## 552747 (Glucosidase 2 subunit beta) in Apis mellifera

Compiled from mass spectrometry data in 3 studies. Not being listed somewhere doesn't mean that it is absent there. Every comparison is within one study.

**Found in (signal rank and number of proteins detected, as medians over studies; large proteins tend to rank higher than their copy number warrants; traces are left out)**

  sperm: no. 310 of 3400 (1 study)
  venom: no. 120 of 450 (1 study)
  whole body: no. 660 of 1700 (1 study)